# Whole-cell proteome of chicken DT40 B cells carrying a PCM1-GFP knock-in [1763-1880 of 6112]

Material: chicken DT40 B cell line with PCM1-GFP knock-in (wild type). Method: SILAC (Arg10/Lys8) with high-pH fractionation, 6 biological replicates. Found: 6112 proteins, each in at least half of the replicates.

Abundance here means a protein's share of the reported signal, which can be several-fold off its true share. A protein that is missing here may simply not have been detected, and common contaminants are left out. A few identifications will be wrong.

| symbol | protein | share (ppm) |
| --- | --- | --- |
| PCM1 | Pericentriolar material 1 protein | 68 |
| TMEM165 | Uncharacterized protein | 68 |
| LOC107057217 | Uncharacterized protein | 68 |
| USP16 | Ubiquitin carboxyl-terminal hydrolase 16 | 68 |
| LRRC59 | Leucine-rich repeat-containing protein 59 | 68 |
| RANBP3 | Uncharacterized protein | 68 |
| FLOT2 | Uncharacterized protein | 68 |
| TUBG1 | Tubulin gamma chain | 68 |
| USP28 | Ubiquitin carboxyl-terminal hydrolase 28 | 68 |
| ASF1 | Histone chaperone ASF1 | 68 |
| RFC5 | Isoform of A0A1D5NTN1, Uncharacterized protein | 67 |
| ADCK3 | Atypical kinase COQ8A, mitochondrial | 67 |
| AATF | Protein AATF | 67 |
| EIF2D | Uncharacterized protein | 67 |
| ACO1 | Cytoplasmic aconitate hydratase | 67 |
| PRIM2 | DNA primase large subunit | 67 |
| A0A1D5PZI9 | Uncharacterized protein | 67 |
| TFAP4 | Transcription factor AP-4 | 67 |
| THUMPD1 | Uncharacterized protein | 67 |
| RPA3 | Uncharacterized protein | 67 |
| CCDC25 | Isoform of A0A1D5P8Q5, Uncharacterized protein | 67 |
| DPM1 | Uncharacterized protein | 67 |
| PPM1A | Uncharacterized protein | 67 |
| XRCC6 | X-ray repair cross-complementing protein 5 | 67 |
| TRIP12 | Isoform of E1BZV7, Uncharacterized protein | 67 |
| SF3B4 | Uncharacterized protein | 67 |
| NT5C3B | 7-methylguanosine phosphate-specific 5'-nucleotidase | 67 |
| DUS3L | tRNA-dihydrouridine(47) synthase | 67 |
| MPI | Mannose-6-phosphate isomerase | 67 |
| SAFB | Uncharacterized protein | 66 |
| CAB39 | Uncharacterized protein | 66 |
| DDX54 | Uncharacterized protein | 66 |
| MIEN1 | Isoform of A0A1D5P7V9, Uncharacterized protein | 66 |
| SKP1 | S-phase kinase-associated protein 1 | 66 |
| RARS2 | Uncharacterized protein | 66 |
| GTPBP1 | Isoform of A0A1D5PWN1, Uncharacterized protein | 66 |
| RABGGTB | Isoform of A0A1L1RWT8, Uncharacterized protein | 66 |
| NT5DC1 | Uncharacterized protein | 66 |
| SMARCB1 | SWI/SNF-related matrix-associated actin-dependent regulator of chromatin subfamily B member 1 | 66 |
| IWS1 | Isoform of A0A1D5PHC9, Uncharacterized protein | 66 |
| MRPL19 | Uncharacterized protein | 66 |
| SAR1A | Uncharacterized protein | 66 |
| E1C8G8 | Uncharacterized protein | 66 |
| SSU72 | RNA polymerase II subunit A C-terminal domain phosphatase SSU72 | 65 |
| ATP2B1 | Plasma membrane calcium-transporting ATPase 1 | 65 |
| SNRPB | Small nuclear ribonucleoprotein-associated protein B' | 65 |
| SLC12A2 | Uncharacterized protein | 65 |
| E1BVT9 | Uncharacterized protein | 65 |
| DCK2 | Deoxycytidine kinase 2 | 65 |
| PDPK1 | Uncharacterized protein | 65 |
| CD320 | Isoform of A0A1D5P2E9, Uncharacterized protein | 65 |
| A0A1D5P344 | Uncharacterized protein | 65 |
| DOK3 | Docking protein 3 | 65 |
| HEXIM1 | Uncharacterized protein | 65 |
| RCL1 | Uncharacterized protein | 65 |
| PI4K2A | Uncharacterized protein | 65 |
| PRMT8 | Uncharacterized protein | 65 |
| HAUS6 | Uncharacterized protein | 65 |
| CSTF2 | Uncharacterized protein | 65 |
| MRPL24 | Uncharacterized protein | 64 |
| RRM2 | Uncharacterized protein | 64 |
| MRPL10 | Uncharacterized protein | 64 |
| DENND3 | Uncharacterized protein | 64 |
| NPC1 | Uncharacterized protein | 64 |
| ZRANB2 | Zinc finger Ran-binding domain-containing protein 2 | 64 |
| SF3A2 | Isoform of Q66VY4, Uncharacterized protein | 64 |
| LOC424109 | Uncharacterized protein | 63 |
| VAMP3 | Uncharacterized protein | 63 |
| A0A1D5P610 | Uncharacterized protein | 63 |
| MAP2K1 | Uncharacterized protein | 63 |
| TM9SF3 | Transmembrane 9 superfamily member | 63 |
| ECI2 | Uncharacterized protein | 63 |
| CHMP1A | Uncharacterized protein | 63 |
| UTP25 | U3 small nucleolar RNA-associated protein 25 homolog | 63 |
| SURF2 | Uncharacterized protein | 63 |
| MYL1 | Myosin light chain 3, skeletal muscle isoform | 63 |
| DHX29 | Uncharacterized protein | 63 |
| MRPL9 | Uncharacterized protein | 63 |
| FAM21A | Uncharacterized protein | 63 |
| FLAD1 | Uncharacterized protein | 62 |
| ATP6V1B | V-type proton ATPase subunit B | 62 |
| ZMPSTE24 | Uncharacterized protein | 62 |
| A0A1D5PDJ8 | Uncharacterized protein | 62 |
| GEMIN6 | Uncharacterized protein | 62 |
| NDUFA6 | NADH dehydrogenase [ubiquinone] 1 alpha subcomplex subunit 6 | 62 |
| UQCC | Ubiquinol-cytochrome c chaperone domain-containing protein | 62 |
| LOC416354 | Uncharacterized protein | 62 |
| CHAF1A | Chromatin assembly factor 1 subunit A | 62 |
| NLE1 | Uncharacterized protein | 62 |
| A0A1D5P3K1 | Uncharacterized protein | 62 |
| C17H9ORF114 | 28S rRNA (uridine-N(3))-methyltransferase | 62 |
| BAG1 | Uncharacterized protein | 62 |
| UBQLN1 | Uncharacterized protein | 62 |
| A0A1D5P2S9 | Inositol 1,4,5-trisphosphate receptor | 62 |
| SNAP91 | Isoform of A0A1D5P8X9, Uncharacterized protein | 61 |
| CMSS1 | Isoform of F1NQL6, Uncharacterized protein | 61 |
| UGP2 | Isoform of A0A1D5P0A1, Uncharacterized protein | 61 |
| RECQL | Isoform of F1NPI7, Uncharacterized protein | 61 |
| TRAPPC3 | Trafficking protein particle complex subunit 3 | 61 |
| RSF1 | Uncharacterized protein | 61 |
| GOSR1 | Golgi SNAP receptor complex member 1 | 61 |
| UBR7 | Uncharacterized protein | 61 |
| IER3IP1 | Uncharacterized protein | 61 |
| ATG3 | Autophagy-related protein 3 | 61 |
| UBE2V2 | Ubiquitin-conjugating enzyme E2 variant 2 | 61 |
| RRP15 | Uncharacterized protein | 61 |
| RCJMB04_33h2 | Large ribosomal subunit protein mL43 | 61 |
| EXOSC9 | Uncharacterized protein | 61 |
| CREB1 | CAMP response element-binding protein | 61 |
| SLC25A1 | Clathrin heavy chain | 61 |
| MAN2A1 | Alpha-mannosidase | 60 |
| A0A1D5PS73 | Isoform of A0A1D5PWZ7, Uncharacterized protein | 60 |
| A0A1D5PJQ5 | Uncharacterized protein | 60 |
| TRIP13 | Pachytene checkpoint protein 2 homolog | 60 |
| RHOG | Uncharacterized protein | 60 |
| SIRT2 | Uncharacterized protein | 60 |
| E1BT18 | Uncharacterized protein | 60 |
| CYB5R2 | NADH-cytochrome b5 reductase 2 | 60 |